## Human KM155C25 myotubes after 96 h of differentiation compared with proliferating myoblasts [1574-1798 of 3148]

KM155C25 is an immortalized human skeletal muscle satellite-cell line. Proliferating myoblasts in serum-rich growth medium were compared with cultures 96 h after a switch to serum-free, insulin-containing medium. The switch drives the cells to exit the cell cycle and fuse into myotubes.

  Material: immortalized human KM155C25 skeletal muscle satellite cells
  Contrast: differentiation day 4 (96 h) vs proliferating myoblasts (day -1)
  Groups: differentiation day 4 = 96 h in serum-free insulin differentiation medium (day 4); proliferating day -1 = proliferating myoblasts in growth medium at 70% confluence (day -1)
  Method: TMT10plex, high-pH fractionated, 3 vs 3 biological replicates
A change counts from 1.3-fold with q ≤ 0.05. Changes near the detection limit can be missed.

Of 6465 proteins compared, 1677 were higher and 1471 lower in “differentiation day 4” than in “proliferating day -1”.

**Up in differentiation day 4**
Trifunctional enzyme subunit beta, mitochondrial (HADHB): 1.6×; Y-box-binding protein 3 (YBX3): 1.6×; Tetratricopeptide repeat protein 7B (TTC7B): 1.6×; GPI-anchor transamidase (PIGK): 1.6×; Proteasome activator complex subunit 2 (PSME2): 1.6×; Carnitine O-palmitoyltransferase 2, mitochondrial (CPT2): 1.6×; Histone H1.4 (H1-4): 1.6×; Protein myomixer (MYMX): 1.6×; Prelamin-A/C (LMNA): 1.6×; 1-phosphatidylinositol 4,5-bisphosphate phosphodiesterase delta-3 (PLCD3): 1.5×; Beta-galactosidase (GLB1): 1.5×; Serpin H1 (SERPINH1): 1.5×; ATP synthase F(1) complex subunit beta, mitochondrial (ATP5F1B): 1.5×; Mitochondrial outer membrane protein SLC25A46 (SLC25A46): 1.5×; OTU domain-containing protein 3 (OTUD3): 1.5×; Cytochrome b (MT-CYB): 1.5×; 4-trimethylaminobutyraldehyde dehydrogenase (ALDH9A1): 1.5×; Ubiquitin carboxyl-terminal hydrolase 14 (USP14): 1.5×; Cation-independent mannose-6-phosphate receptor (IGF2R): 1.5×; Pyruvate dehydrogenase E1 component subunit alpha, somatic form, mitochondrial (PDHA1): 1.5×; ATPase WRNIP1 (WRNIP1): 1.5×; Catalase (CAT): 1.5×; ATP-dependent (S)-NAD(P)H-hydrate dehydratase (NAXD): 1.5×; NADH dehydrogenase [ubiquinone] 1 alpha subcomplex subunit 2 (NDUFA2): 1.5×; Optic atrophy 3 protein (OPA3): 1.5×; Protein shisa-2 homolog (SHISA2): 1.5×; Prolyl 4-hydroxylase subunit alpha-2 (P4HA2): 1.5×; Glucosamine-6-phosphate deaminase 1 (GNPDA1): 1.5×; Ubiquitin domain-containing protein 2 (UBTD2): 1.5×.
E3 ubiquitin-protein ligase HUWE1 (HUWE1): 1.5×; Vesicle-associated membrane protein-associated protein A (VAPA): 1.5×; RNA-binding protein FXR1 (FXR1): 1.5×; Clathrin heavy chain 2 (CLTCL1): 1.5×; ATP synthase F(0) complex subunit g, mitochondrial (ATP5MG): 1.5×; Plexin-A1 (PLXNA1): 1.5×; Protein mono-ADP-ribosyltransferase PARP10 (PARP10): 1.5×; Rho guanine nucleotide exchange factor 2 (ARHGEF2): 1.5×; Acyl-coenzyme A thioesterase 13 (ACOT13): 1.5×; Protein phosphatase 3 catalytic subunit alpha (PPP3CA): 1.5×; Golgin subfamily A member 3 (GOLGA3): 1.5×; Peroxisomal acyl-coenzyme A oxidase 3 (ACOX3): 1.5×; Pyruvate dehydrogenase protein X component, mitochondrial (PDHX): 1.5×; Conserved oligomeric Golgi complex subunit 2 (COG2): 1.5×; Alpha-mannosidase 2x (MAN2A2): 1.5×; Paralemmin-1 (PALM): 1.5×; Protein FAM219B (FAM219B): 1.5×; Nuclear protein localization protein 4 homolog (NPLOC4): 1.5×; Calumenin (CALU): 1.5×; Tubulin beta-6 chain (TUBB6): 1.5×; Protein SCO1 homolog, mitochondrial (SCO1): 1.5×; Rab11 family-interacting protein 5 (RAB11FIP5): 1.5×; GPI-anchor transamidase component PIGS (PIGS): 1.5×; Uncharacterized protein C1orf122 (C1orf122): 1.5×; Small ribosomal subunit protein mS33 (MRPS33): 1.5×; Sodium/hydrogen exchanger 7 (SLC9A7): 1.5×; Sushi domain-containing protein 5 (SUSD5): 1.5×; 2-oxoisovalerate dehydrogenase subunit beta, mitochondrial (BCKDHB): 1.5×; Ubiquitin carboxyl-terminal hydrolase 9Y (USP9Y): 1.5×.
Activin receptor type-1 (ACVR1): 1.5×; Sterol carrier protein 2 (SCP2): 1.5×; NADH dehydrogenase [ubiquinone] 1 alpha subcomplex subunit 10, mitochondrial (NDUFA10): 1.5×; Transmembrane protein 201 (TMEM201): 1.5×; Cytochrome b-245 chaperone 1 (CYBC1): 1.5×; LIM domain-binding protein 1 (LDB1): 1.5×; NBAS subunit of NRZ tethering complex (NBAS): 1.5×; Phosphatidylserine synthase 2 (PTDSS2): 1.5×; UBX domain-containing protein 6 (UBXN6): 1.5×; Transforming acidic coiled-coil-containing protein 2 (TACC2): 1.5×; Calcium-independent phospholipase A2-gamma (PNPLA8): 1.5×; Annexin A11 (ANXA11): 1.5×; Pyridoxal phosphate homeostasis protein (PLPBP): 1.5×; Isochorismatase domain-containing protein 2 (ISOC2): 1.5×; ATP synthase F(1) complex subunit alpha, mitochondrial (ATP5F1A): 1.5×; SUN domain-containing protein 2 (SUN2): 1.5×; Neuralized-like protein 4 (NEURL4): 1.5×; Armadillo repeat-containing X-linked protein 3 (ARMCX3): 1.5×; L-xylulose reductase (DCXR): 1.5×; ER lumen protein-retaining receptor 1 (KDELR1): 1.5×; Phospholipase A and acyltransferase 3 (PLAAT3): 1.5×; Dynamin-like GTPase OPA1, mitochondrial (OPA1): 1.5×; Pyruvate dehydrogenase E1 component subunit beta, mitochondrial (PDHB): 1.5×; NADH dehydrogenase [ubiquinone] iron-sulfur protein 8, mitochondrial (NDUFS8): 1.5×; KH domain-containing, RNA-binding, signal transduction-associated protein 3 (KHDRBS3): 1.5×; Protein FAM234A (FAM234A): 1.5×; Protein capicua homolog (CIC): 1.5×; Spliceosome associated factor 3, U4/U6 recycling protein (SART3): 1.5×; Dipeptidyl peptidase 4 (DPP4): 1.5×.
Partitioning defective 3 homolog B (PARD3B): 1.5×; ATP-dependent 6-phosphofructokinase, liver type (PFKL): 1.5×; Proton-coupled zinc antiporter SLC30A9, mitochondrial (SLC30A9): 1.5×; Ubiquinol-cytochrome c reductase complex assembly factor 6 (UQCC6): 1.5×; KH domain-containing RNA-binding protein QKI (QKI): 1.5×; Alpha-tubulin N-acetyltransferase 1 (ATAT1): 1.5×; Mitochondrial fission regulator 1-like (MTFR1L): 1.5×; Mitochondrial import receptor subunit TOM5 homolog (TOMM5): 1.5×; Stress-70 protein, mitochondrial (HSPA9): 1.5×; Monofunctional C1-tetrahydrofolate synthase, mitochondrial (MTHFD1L): 1.5×; Collagen alpha-2(V) chain (COL5A2): 1.5×; Ribosomal protein S6 kinase alpha-3 (RPS6KA3): 1.5×; Uroporphyrinogen-III synthase (Mgu): 1.5×; MICOS complex subunit MIC26 (APOO): 1.5×; Thioredoxin-related transmembrane protein 4 (TMX4): 1.5×; Cytochrome c1, heme protein, mitochondrial (CYC1): 1.5×; Dolichyl-diphosphooligosaccharide--protein glycosyltransferase subunit 2 (RPN2): 1.5×; Coiled-coil and C2 domain-containing protein 1A (CC2D1A): 1.5×; NADH dehydrogenase [ubiquinone] 1 alpha subcomplex subunit 5 (NDUFA5): 1.5×; Protein RUFY3 (RUFY3): 1.5×; Protein disulfide-isomerase A4 (PDIA4): 1.5×; Transcriptional regulator protein Pur-beta (PURB): 1.5×; Queuosine 5'-phosphate N-glycosylase/hydrolase (QNG1): 1.5×; P2X purinoceptor 6 (P2RX6): 1.5×; UBX domain-containing protein 2B (UBXN2B): 1.5×.

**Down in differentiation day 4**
Phosphoprotein associated with glycosphingolipid-enriched microdomains 1 (PAG1): 1.5×; Poly(A) polymerase gamma (PAPOLG): 1.5×; Secernin-1 (SCRN1): 1.5×; HAUS augmin-like complex subunit 6 (HAUS6): 1.5×; Anthrax toxin receptor 1 (ANTXR1): 1.5×; CUE domain-containing protein 1 (CUEDC1): 1.5×; SLC35A4 upstream open reading frame protein (SLC35A4): 1.5×; Histone-lysine N-methyltransferase NSD3 (NSD3): 1.5×.
Alpha-2-macroglobulin receptor-associated protein (LRPAP1): 1.5×; Dimethyladenosine transferase (DIMT1): 1.5×; Protein phosphatase 1G (PPM1G): 1.5×; Protein FAM91A1 (FAM91A1): 1.5×; Caldesmon (CALD1): 1.5×; Actin-related protein 3 (ACTR3): 1.5×; Multifunctional protein CAD (CAD): 1.5×; Large ribosomal subunit protein uL1 (RPL10A): 1.5×.
MAP/microtubule affinity-regulating kinase 3 (MARK3): 1.5×; Tensin-2 (TNS2): 1.5×; Protein SET (SET): 1.5×; 14-3-3 protein eta (YWHAH): 1.5×; Large ribosomal subunit protein uL15m (MRPL15): 1.5×; AT-rich interactive domain-containing protein 1A (ARID1A): 1.5×; Regulator of G-protein signaling 17 (RGS17): 1.5×; Peflin (PEF1): 1.5×.
Sphingosine-1-phosphate phosphatase 1 (SGPP1): 1.5×; Transcriptional regulator QRICH1 (QRICH1): 1.5×; Chromobox protein homolog 3 (CBX3): 1.5×; Band 4.1-like protein 2 (EPB41L2): 1.5×; ADP/ATP translocase 2 (SLC25A5): 1.5×; CD2-associated protein (CD2AP): 1.5×; Poly [ADP-ribose] polymerase 2 (PARP2): 1.5×; Regulator of nonsense transcripts 1 (UPF1): 1.5×.
Polycomb complex protein BMI-1 (BMI1): 1.5×; Forkhead box protein P1 (FOXP1): 1.5×; Tumor necrosis factor receptor superfamily member 6 (FAS): 1.5×; Double-stranded RNA-specific adenosine deaminase (ADAR): 1.5×; Insulin-like growth factor 2 mRNA-binding protein 3 (IGF2BP3): 1.5×; Chloride intracellular channel protein 4 (CLIC4): 1.5×; MYND-type zinc finger-containing chromatin reader ZMYND8 (ZMYND8): 1.5×; Inactive tyrosine-protein kinase PEAK1 (PEAK1): 1.5×.
SH3 domain-containing kinase-binding protein 1 (SH3KBP1): 1.5×; Coatomer subunit beta (COPB1): 1.5×; Dehydrodolichyl diphosphate synthase complex subunit DHDDS (DHDDS): 1.5×; MAP7 domain-containing protein 3 (MAP7D3): 1.5×; Eukaryotic translation initiation factor 3 subunit A (EIF3A): 1.5×; Mothers against decapentaplegic homolog 2 (SMAD2): 1.5×; Vitamin K-dependent gamma-carboxylase (GGCX): 1.5×; Replication termination factor 2 (RTF2): 1.5×.
Splicing factor U2AF 35 kDa subunit-like protein (U2 small nuclear RNA auxiliary factor 1-like protein 5) (U2AF1L5): 1.5×; Prolyl 3-hydroxylase 3 (P3H3): 1.5×; FACT complex subunit SSRP1 (SSRP1): 1.5×; Transketolase (TKT): 1.5×; Alpha-parvin (PARVA): 1.5×; SWI/SNF-related matrix-associated actin-dependent regulator of chromatin subfamily A member 5 (SMARCA5): 1.5×; Vacuolar protein sorting-associated protein VTA1 homolog (VTA1): 1.5×; Acidic leucine-rich nuclear phosphoprotein 32 family member E (ANP32E): 1.5×.
eIF-2-alpha kinase GCN2 (EIF2AK4): 1.5×; Centrosomal protein of 41 kDa (CEP41): 1.5×; Dynein light chain 1, cytoplasmic (DYNLL1): 1.5×; Eukaryotic translation initiation factor 6 (EIF6): 1.5×; Nuclear receptor coactivator 3 (NCOA3): 1.5×; cAMP-regulated phosphoprotein 19 (ARPP19): 1.5×; Transcription factor BTF3 (BTF3): 1.5×; Pre-rRNA-processing protein TSR1 homolog (TSR1): 1.5×.
Adipose-secreted signaling protein (ADISSP): 1.5×; Erythroid differentiation-related factor 1 (EDRF1): 1.5×; WD repeat-containing protein 75 (WDR75): 1.5×; Solute carrier family 25 member 3 (SLC25A3): 1.5×; Large ribosomal subunit protein uL24 (RPL26): 1.5×; Protein IWS1 homolog (IWS1): 1.5×; E3 ubiquitin-protein ligase RLIM (RLIM): 1.5×; Phosphatidylinositol-3,5-bisphosphate 3-phosphatase MTMR6 (MTMR6): 1.5×.
Small ribosomal subunit protein uS13 (RPS18): 1.5×; Protein kinase C iota type (PRKCI): 1.5×; Glutaredoxin-3 (GLRX3): 1.5×; X-linked retinitis pigmentosa GTPase regulator (RPGR): 1.5×; Probable ATP-dependent RNA helicase DDX5 (DDX5): 1.5×; Bargin (BARGIN): 1.5×; Protein C10 (C12orf57): 1.5×; Cullin-4B (CUL4B): 1.5×.
Box C/D snoRNA protein 1 (ZNHIT6): 1.5×; CAP-Gly domain-containing linker protein 2 (CLIP2): 1.5×; Exosome complex component RRP43 (EXOSC8): 1.5×; Glyoxalase domain-containing protein 4 (GLOD4): 1.5×; Phosphorylated adapter RNA export protein (PHAX): 1.5×; Centromere protein N (CENPN): 1.5×; Deoxyhypusine synthase (DHPS): 1.5×; Serine palmitoyltransferase 1 (SPTLC1): 1.5×.
Twinfilin-2 (TWF2): 1.5×; Ubiquitin carboxyl-terminal hydrolase isozyme L1 (UCHL1): 1.5×; Transmembrane protein 248 (TMEM248): 1.5×; Heterogeneous nuclear ribonucleoprotein D-like (HNRNPDL): 1.5×; Transmembrane protein 184B (TMEM184B): 1.5×; Protein transport protein Sec61 subunit alpha isoform 1 (SEC61A1): 1.5×; Ras-related protein Ral-B (RALB): 1.5×; Huntingtin-interacting protein 1-related protein (HIP1R): 1.5×.
ADP-ribosylation factor 1 (ARF1): 1.5×; Serine hydrolase RBBP9 (RBBP9): 1.5×; Cystatin-B (CSTB): 1.5×; Syntaxin-12 (STX12): 1.5×; Ras-related protein Rab-34 (RAB34): 1.5×; Bromodomain-containing protein 2 (BRD2): 1.5×; Ran-specific GTPase-activating protein (RANBP1): 1.5×; PHD finger protein 21A (PHF21A): 1.5×.
Nucleolar protein 16 (NOP16): 1.5×; Eukaryotic translation initiation factor 3 subunit K (EIF3K): 1.5×; Discoidin, CUB and LCCL domain-containing protein 1 (DCBLD1): 1.5×; Polyamine-transporting ATPase 13A3 (ATP13A3): 1.5×; Dual specificity mitogen-activated protein kinase kinase 1 (MAP2K1): 1.5×; Elongin-B (ELOB): 1.5×; Threonylcarbamoyladenosine tRNA methylthiotransferase (CDKAL1): 1.5×; Ribose-phosphate pyrophosphokinase 2 (PRPS2): 1.5×.
Ras-related protein Rap-1b (RAP1B): 1.5×.